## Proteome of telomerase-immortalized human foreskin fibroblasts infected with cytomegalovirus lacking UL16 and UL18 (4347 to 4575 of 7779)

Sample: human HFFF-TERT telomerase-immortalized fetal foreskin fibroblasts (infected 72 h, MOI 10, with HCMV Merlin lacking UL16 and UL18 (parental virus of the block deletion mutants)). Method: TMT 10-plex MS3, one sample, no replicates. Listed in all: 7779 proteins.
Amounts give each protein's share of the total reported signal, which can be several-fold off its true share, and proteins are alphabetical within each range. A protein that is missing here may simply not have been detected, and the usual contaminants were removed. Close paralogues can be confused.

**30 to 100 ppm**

| gene name | name | organism |
| --- | --- | --- |
| AAAS | Aladin | Homo sapiens |
| AAMDC | Mth938 domain-containing protein | Homo sapiens |
| ABCB6 | ATP-binding cassette sub-family B member 6 | Homo sapiens |
| ABCC1 | Multidrug resistance-associated protein 1 | Homo sapiens |
| ACSF3 | Malonate--CoA ligase ACSF3, mitochondrial | Homo sapiens |
| AGFG1 | Arf-GAP domain and FG repeat-containing protein 1 | Homo sapiens |
| AGPAT3 | 1-acyl-sn-glycerol-3-phosphate acyltransferase gamma | Homo sapiens |
| AGPAT4 | 1-acyl-sn-glycerol-3-phosphate acyltransferase delta | Homo sapiens |
| ANK2 | Ankyrin-2 | Homo sapiens |
| ARHGAP23 | Rho GTPase-activating protein 23 | Homo sapiens |
| ARHGEF6 | Rho guanine nucleotide exchange factor 6 | Homo sapiens |
| ARMH3 | Armadillo-like helical domain-containing protein 3 | Homo sapiens |
| ATG2A | Autophagy-related protein 2 homolog A | Homo sapiens |
| ATG3 | Ubiquitin-like-conjugating enzyme ATG3 | Homo sapiens |
| ATP11C | Phospholipid-transporting ATPase IG | Homo sapiens |
| ATP6AP2 | Renin receptor | Homo sapiens |
| ATR | Serine/threonine-protein kinase ATR | Homo sapiens |
| BCL10 | B-cell lymphoma/leukemia 10 | Homo sapiens |
| BCL7C | B-cell CLL/lymphoma 7 protein family member C | Homo sapiens |
| BECN1 | Beclin-1 | Homo sapiens |
| BLOC1S3 | Biogenesis of lysosome-related organelles complex 1 subunit 3 | Homo sapiens |
| BTN2A1 | Butyrophilin subfamily 2 member A1 | Homo sapiens |
| C12orf57 | Protein C10 | Homo sapiens |
| C17orf75 | Protein Njmu-R1 | Homo sapiens |
| C2orf49 | Ashwin | Homo sapiens |
| CAPS | Calcyphosin | Homo sapiens |
| CARD19 | Caspase recruitment domain-containing protein 19 | Homo sapiens |
| CBLL1 | E3 ubiquitin-protein ligase Hakai | Homo sapiens |
| CD46 | Membrane cofactor protein | Homo sapiens |
| CDC34 | Ubiquitin-conjugating enzyme E2 R1 | Homo sapiens |
| CFAP298 | Cilia- and flagella-associated protein 298 | Homo sapiens |
| CHMP4A | Charged multivesicular body protein 4a | Homo sapiens |
| CISD2 | CDGSH iron-sulfur domain-containing protein 2 | Homo sapiens |
| CNOT4 | CCR4-NOT transcription complex subunit 4 | Homo sapiens |
| CNOT7 | CCR4-NOT transcription complex subunit 7 | Homo sapiens |
| CNPY3 | Protein canopy homolog 3 | Homo sapiens |
| COL7A1 | Collagen alpha-1(VII) chain | Homo sapiens |
| COLGALT2 | Procollagen galactosyltransferase 2 | Homo sapiens |
| COX17 | Cytochrome c oxidase copper chaperone | Homo sapiens |
| CRYL1 | Lambda-crystallin homolog | Homo sapiens |
| CTSZ | Cathepsin Z | Homo sapiens |
| CYB5R1 | NADH-cytochrome b5 reductase 1 | Homo sapiens |
| CYGB | Cytoglobin | Homo sapiens |
| DAPK1 | Death-associated protein kinase 1 | Homo sapiens |
| DCAF6 | DDB1- and CUL4-associated factor 6 | Homo sapiens |
| DENND3 | DENN domain-containing protein 3 | Homo sapiens |
| DHRS7B | Dehydrogenase/reductase SDR family member 7B | Homo sapiens |
| DHX32 | Putative pre-mRNA-splicing factor ATP-dependent RNA helicase DHX32 | Homo sapiens |
| DNAAF5 | Dynein axonemal assembly factor 5 | Homo sapiens |
| DNAJB9 | DnaJ homolog subfamily B member 9 | Homo sapiens |
| DNAJC5 | DnaJ homolog subfamily C member 5 | Homo sapiens |
| DSN1 | Kinetochore-associated protein DSN1 homolog | Homo sapiens |
| DYSF | Dysferlin | Homo sapiens |
| EHMT1 | Histone-lysine N-methyltransferase EHMT1 | Homo sapiens |
| EIF1AD | Probable RNA-binding protein EIF1AD | Homo sapiens |
| EPHA4 | Ephrin type-A receptor 4 | Homo sapiens |
| ERBIN | Erbin | Homo sapiens |
| EXOSC6 | Exosome complex component MTR3 | Homo sapiens |
| EXT2 | Exostosin-2 | Homo sapiens |
| FADS2 | Acyl-CoA 6-desaturase | Homo sapiens |
| FAM118A | Protein FAM118A | Homo sapiens |
| FAM177A1 | Protein FAM177A1 | Homo sapiens |
| FAM83G | Protein FAM83G | Homo sapiens |
| FARS2 | Phenylalanine--tRNA ligase, mitochondrial | Homo sapiens |
| FIG4 | Polyphosphoinositide phosphatase | Homo sapiens |
| FOXRED1 | FAD-dependent oxidoreductase domain-containing protein 1 | Homo sapiens |
| GALNT1 | Polypeptide N-acetylgalactosaminyltransferase 1 | Homo sapiens |
| GLCE | D-glucuronyl C5-epimerase | Homo sapiens |
| GLT8D1 | Glycosyltransferase 8 domain-containing protein 1 | Homo sapiens |
| GMPR | GMP reductase 1 | Homo sapiens |
| GNG5 | Guanine nucleotide-binding protein G(I)/G(S)/G(O) subunit gamma-5 | Homo sapiens |
| GPALPP1 | GPALPP motifs-containing protein 1 | Homo sapiens |
| GPX1 | Glutathione peroxidase 1 | Homo sapiens |
| GREM1 | Gremlin-1 | Homo sapiens |
| GSTCD | Glutathione S-transferase C-terminal domain-containing protein | Homo sapiens |
| GSTT1 | Glutathione S-transferase theta-1 | Homo sapiens |
| GSTT2 | Glutathione S-transferase theta-2 | Homo sapiens |
| GTF3C5 | General transcription factor 3C polypeptide 5 | Homo sapiens |
| GXYLT1 | Glucoside xylosyltransferase 1 | Homo sapiens |
| H2AC18 | Histone H2A type 2-A | Homo sapiens |
| HDAC6 | Protein deacetylase HDAC6 | Homo sapiens |
| HMGN2 | Non-histone chromosomal protein HMG-17 | Homo sapiens |
| IMP3 | U3 small nucleolar ribonucleoprotein protein IMP3 | Homo sapiens |
| IMP4 | U3 small nucleolar ribonucleoprotein protein IMP4 | Homo sapiens |
| IP6K1 | Inositol hexakisphosphate kinase 1 | Homo sapiens |
| KATNBL1 | KATNB1-like protein 1 | Homo sapiens |
| KBTBD2 | Kelch repeat and BTB domain-containing protein 2 | Homo sapiens |
| KIAA1217 | Sickle tail protein homolog | Homo sapiens |
| LDLR | Low-density lipoprotein receptor | Homo sapiens |
| LENG8 | Leukocyte receptor cluster member 8 | Homo sapiens |
| LIMS2 | LIM and senescent cell antigen-like-containing domain protein 2 | Homo sapiens |
| LIN54 | Protein lin-54 homolog | Homo sapiens |
| LRCH2 | Leucine-rich repeat and calponin homology domain-containing protein 2 | Homo sapiens |
| LRIF1 | Ligand-dependent nuclear receptor-interacting factor 1 | Homo sapiens |
| MAGED1 | Melanoma-associated antigen D1 | Homo sapiens |
| MAGT1 | Dolichyl-diphosphooligosaccharide--protein glycosyltransferase subunit MAGT1 | Homo sapiens |
| MAN2B2 | Epididymis-specific alpha-mannosidase | Homo sapiens |
| MAPK6 | Mitogen-activated protein kinase 6 | Homo sapiens |
| MARK1 | Serine/threonine-protein kinase MARK1 | Homo sapiens |
| MAST4 | Microtubule-associated serine/threonine-protein kinase 4 | Homo sapiens |
| MB21D2 | Nucleotidyltransferase MB21D2 | Homo sapiens |
| MBD2 | Methyl-CpG-binding domain protein 2 | Homo sapiens |
| MCRIP1 | Mapk-regulated corepressor-interacting protein 1 | Homo sapiens |
| MED30 | Mediator of RNA polymerase II transcription subunit 30 | Homo sapiens |
| MFN2 | Mitofusin-2 | Homo sapiens |
| MGLL | Monoglyceride lipase | Homo sapiens |
| MKLN1 | Muskelin | Homo sapiens |
| MORF4L2 | Mortality factor 4-like protein 2 | Homo sapiens |
| MPHOSPH8 | M-phase phosphoprotein 8 | Homo sapiens |
| MRPL17 | Large ribosomal subunit protein bL17m | Homo sapiens |
| MRPL2 | Large ribosomal subunit protein uL2m | Homo sapiens |
| MRPL20 | Large ribosomal subunit protein bL20m | Homo sapiens |
| MRPL27 | Large ribosomal subunit protein bL27m | Homo sapiens |
| MRPL33 | Large ribosomal subunit protein bL33m | Homo sapiens |
| MRPL48 | Large ribosomal subunit protein mL48 | Homo sapiens |
| MRPL51 | Large ribosomal subunit protein mL51 | Homo sapiens |
| MRPL53 | Large ribosomal subunit protein mL53 | Homo sapiens |
| MRPS24 | Small ribosomal subunit protein uS3m | Homo sapiens |
| MRPS34 | Small ribosomal subunit protein mS34 | Homo sapiens |
| MTHFSD | Methenyltetrahydrofolate synthase domain-containing protein | Homo sapiens |
| MTM1 | Myotubularin | Homo sapiens |
| MTMR1 | Phosphatidylinositol-3-phosphate phosphatase MTMR1 | Homo sapiens |
| MTMR2 | Phosphatidylinositol-3,5-bisphosphate 3-phosphatase MTMR2 | Homo sapiens |
| MTNAP1 | Mitochondrial nucleoid-associated protein 1 | Homo sapiens |
| MTSS2 | Protein MTSS 2 | Homo sapiens |
| MYO9A | Unconventional myosin-IXa | Homo sapiens |
| NCBP3 | Nuclear cap-binding protein subunit 3 | Homo sapiens |
| NCOA3 | Nuclear receptor coactivator 3 | Homo sapiens |
| NDUFA13 | NADH dehydrogenase [ubiquinone] 1 alpha subcomplex subunit 13 | Homo sapiens |
| NDUFB4 | NADH dehydrogenase [ubiquinone] 1 beta subcomplex subunit 4 | Homo sapiens |
| NDUFB8 | NADH dehydrogenase [ubiquinone] 1 beta subcomplex subunit 8, mitochondrial | Homo sapiens |
| NEO1 | Neogenin | Homo sapiens |
| NFIC | Nuclear factor 1 C-type | Homo sapiens |
| NKIRAS1 | NF-kappa-B inhibitor-interacting Ras-like protein 1 | Homo sapiens |
| NME3 | Nucleoside diphosphate kinase 3 | Homo sapiens |
| NOP53 | Ribosome biogenesis protein NOP53 | Homo sapiens |
| NOS1AP | Carboxyl-terminal PDZ ligand of neuronal nitric oxide synthase protein | Homo sapiens |
| NUDCD2 | NudC domain-containing protein 2 | Homo sapiens |
| NUDT3 | Diphosphoinositol polyphosphate phosphohydrolase 1 | Homo sapiens |
| OARD1 | ADP-ribose glycohydrolase OARD1 | Homo sapiens |
| PCCB | Propionyl-CoA carboxylase beta chain, mitochondrial | Homo sapiens |
| PDCD4 | Programmed cell death protein 4 | Homo sapiens |
| PDSS2 | All trans-polyprenyl-diphosphate synthase PDSS2 | Homo sapiens |
| PHACTR2 | Phosphatase and actin regulator 2 | Homo sapiens |
| PIAS4 | E3 SUMO-protein ligase PIAS4 | Homo sapiens |
| PIGG | GPI ethanolamine phosphate transferase 2, catalytic subunit | Homo sapiens |
| PIGT | GPI-anchor transamidase component PIGT | Homo sapiens |
| PMS2 | Mismatch repair endonuclease PMS2 | Homo sapiens |
| PPIP5K1 | Inositol hexakisphosphate and diphosphoinositol-pentakisphosphate kinase 1 | Homo sapiens |
| PPM1B | Protein phosphatase 1B | Homo sapiens |
| PPP1R11 | E3 ubiquitin-protein ligase PPP1R11 | Homo sapiens |
| PRC1 | Protein regulator of cytokinesis 1 | Homo sapiens |
| PRCP | Lysosomal Pro-X carboxypeptidase | Homo sapiens |
| PRKAR1B | cAMP-dependent protein kinase type I-beta regulatory subunit | Homo sapiens |
| PRKCI | Protein kinase C iota type | Homo sapiens |
| PRPF39 | Pre-mRNA-processing factor 39 | Homo sapiens |
| PSMB10 | Proteasome subunit beta type-10 | Homo sapiens |
| PTP4A1 | Protein tyrosine phosphatase type IVA 1 | Homo sapiens |
| PTPN2 | Tyrosine-protein phosphatase non-receptor type 2 | Homo sapiens |
| PXK | PX domain-containing protein kinase-like protein | Homo sapiens |
| RAB33B | Ras-related protein Rab-33B | Homo sapiens |
| RAB3C | Ras-related protein Rab-3C | Homo sapiens |
| RAB5B | Ras-related protein Rab-5B | Homo sapiens |
| RAB5IF | GEL complex subunit OPTI | Homo sapiens |
| RAB9A | Ras-related protein Rab-9A | Homo sapiens |
| RABGGTB | Geranylgeranyl transferase type-2 subunit beta | Homo sapiens |
| RBBP9 | Serine hydrolase RBBP9 | Homo sapiens |
| RCL1 | RNA 3'-terminal phosphate cyclase-like protein | Homo sapiens |
| RDH13 | Retinol dehydrogenase 13 | Homo sapiens |
| RGPD5 | RANBP2-like and GRIP domain-containing protein 5/6 | Homo sapiens |
| RNF25 | E3 ubiquitin-protein ligase RNF25 | Homo sapiens |
| RPF1 | Ribosome production factor 1 | Homo sapiens |
| RRAS2 | Ras-related protein R-Ras2 | Homo sapiens |
| S100A3 | Protein S100-A3 | Homo sapiens |
| SAT2 | Thialysine N-epsilon-acetyltransferase | Homo sapiens |
| SCD | Stearoyl-CoA desaturase | Homo sapiens |
| SEC14L2 | SEC14-like protein 2 | Homo sapiens |
| SERPINF1 | Pigment epithelium-derived factor | Homo sapiens |
| SFSWAP | Splicing factor, suppressor of white-apricot homolog | Homo sapiens |
| SGPP1 | Sphingosine-1-phosphate phosphatase 1 | Homo sapiens |
| SH3D19 | SH3 domain-containing protein 19 | Homo sapiens |
| SHARPIN | Sharpin | Homo sapiens |
| SIRT1 | NAD-dependent protein deacetylase sirtuin-1 | Homo sapiens |
| SLC25A25 | Mitochondrial adenyl nucleotide antiporter SLC25A25 | Homo sapiens |
| SLC33A1 | Acetyl-coenzyme A transporter 1 | Homo sapiens |
| SLC7A1 | High affinity cationic amino acid transporter 1 | Homo sapiens |
| SPATA20 | Spermatogenesis-associated protein 20 | Homo sapiens |
| STK11IP | Serine/threonine-protein kinase 11-interacting protein | Homo sapiens |
| STX17 | Syntaxin-17 | Homo sapiens |
| STX8 | Syntaxin-8 | Homo sapiens |
| SUPT4H1 | Transcription elongation factor SPT4 | Homo sapiens |
| SURF1 | Surfeit locus protein 1 | Homo sapiens |
| SYTL4 | Synaptotagmin-like protein 4 | Homo sapiens |
| TAB1 | TGF-beta-activated kinase 1 and MAP3K7-binding protein 1 | Homo sapiens |
| TBL1X | F-box-like/WD repeat-containing protein TBL1X | Homo sapiens |
| TCAF1 | TRPM8 channel-associated factor 1 | Homo sapiens |
| TGFB1I1 | Transforming growth factor beta-1-induced transcript 1 protein | Homo sapiens |
| TGS1 | Trimethylguanosine synthase | Homo sapiens |
| TIMM9 | Mitochondrial import inner membrane translocase subunit Tim9 | Homo sapiens |
| TIMMDC1 | Complex I assembly factor TIMMDC1, mitochondrial | Homo sapiens |
| TLR9 | Toll-like receptor 9 | Homo sapiens |
| TMT1A | Thiol S-methyltransferase TMT1A | Homo sapiens |
| TOR4A | Torsin-4A | Homo sapiens |
| TPBG | Trophoblast glycoprotein | Homo sapiens |
| TPST2 | Protein-tyrosine sulfotransferase 2 | Homo sapiens |
| TRAPPC9 | Trafficking protein particle complex subunit 9 | Homo sapiens |
| TRMT2A | tRNA (uracil-5-)-methyltransferase homolog A | Homo sapiens |
| TTC39B | Tetratricopeptide repeat protein 39B | Homo sapiens |
| TUT1 | Speckle targeted PIP5K1A-regulated poly(A) polymerase | Homo sapiens |
| TVP23C | Golgi apparatus membrane protein TVP23 homolog C | Homo sapiens |
| UBXN6 | UBX domain-containing protein 6 | Homo sapiens |
| UGCG | Ceramide glucosyltransferase | Homo sapiens |
| UHRF2 | E3 ubiquitin-protein ligase UHRF2 | Homo sapiens |
| UL14 | Uncharacterized protein UL14 | Human cytomegalovirus |
| UL78 | Protein UL78 | Human cytomegalovirus |
| ULK1 | Serine/threonine-protein kinase ULK1 | Homo sapiens |
| UNC119B | Protein unc-119 homolog B | Homo sapiens |
| USP28 | Ubiquitin carboxyl-terminal hydrolase 28 | Homo sapiens |
| UXS1 | UDP-glucuronic acid decarboxylase 1 | Homo sapiens |
| VAMP7 | Vesicle-associated membrane protein 7 | Homo sapiens |
| VARS2 | Valine--tRNA ligase, mitochondrial | Homo sapiens |
| VEZF1 | Vascular endothelial zinc finger 1 | Homo sapiens |
| VPS51 | Vacuolar protein sorting-associated protein 51 homolog | Homo sapiens |
| VTI1A | Vesicle transport through interaction with t-SNAREs homolog 1A | Homo sapiens |
| WDR62 | WD repeat-containing protein 62 | Homo sapiens |
| YTHDF1 | YTH domain-containing family protein 1 | Homo sapiens |
| ZFAND5 | AN1-type zinc finger protein 5 | Homo sapiens |
| ZNF451 | E3 SUMO-protein ligase ZNF451 | Homo sapiens |
| ZNF830 | Zinc finger protein 830 | Homo sapiens |